**Canis lupus CFI – Complement factor I**

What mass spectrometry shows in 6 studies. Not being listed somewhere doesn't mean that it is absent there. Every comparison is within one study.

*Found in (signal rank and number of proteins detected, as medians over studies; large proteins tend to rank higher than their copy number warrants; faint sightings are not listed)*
  cerebrospinal fluid; rank 90 of 1000 (1 study)
  blood plasma; rank 49 of 220 (1 study)
  mammary tumor; rank 720 of 2000 (1 study)

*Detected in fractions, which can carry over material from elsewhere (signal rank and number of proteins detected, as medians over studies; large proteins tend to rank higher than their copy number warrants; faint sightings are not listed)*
  blood serum, depleted of abundant proteins; rank 26 of 370 (1 study)
  cerebrospinal fluid, depleted of abundant proteins; rank 66 of 1100 (1 study)
  cerebrospinal fluid, SEC fraction 5; rank 120 of 1200 (1 study)
  cerebrospinal fluid, SEC fraction 4; rank 190 of 1100 (1 study)
  cerebrospinal fluid, extracellular vesicles; rank 210 of 1300 (1 study)
  MDCK cells, extracellular vesicles; rank 190 of 780 (1 study)

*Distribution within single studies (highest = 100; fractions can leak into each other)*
  fractions of cerebrospinal fluid: depleted of abundant proteins 100, whole 71, SEC fraction 5 35, extracellular vesicles 18, down to SEC fraction 4 14

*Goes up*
  complicated babesiosis vs healthy [serum of domestic dogs]: 1.3× (n=14)

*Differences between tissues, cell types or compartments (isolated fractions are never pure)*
  SEC fraction 3 (EV-enriched) vs intact CSF [pooled cerebrospinal fluid from dogs]: 4.2× lower (n=3)
  SEC fraction 3 vs SEC fraction 5 [pooled cerebrospinal fluid from dogs]: 2.4× lower (n=3)